Title: Escherichia coli DNA-binding transcriptional repressor YiaJ (yiaJ) [P37671]

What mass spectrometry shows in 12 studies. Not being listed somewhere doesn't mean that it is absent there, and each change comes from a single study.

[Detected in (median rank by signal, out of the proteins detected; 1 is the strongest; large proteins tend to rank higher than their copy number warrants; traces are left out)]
cultured cells [rank 1200 of 2100 (10 studies, middle half 1000 to 1300)]
cultured cells (Escherichia coli with Escherichia virus T7) [rank 1400 of 2700 (1 study)]

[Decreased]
evolved K4Me1 vs K4e parental strain — engineered formatotrophic Escherichia coli K4 strains — 3.1× (n=3)
evolved K4Me2 vs K4e parental strain — engineered formatotrophic Escherichia coli K4 strains — 4.5× (n=3)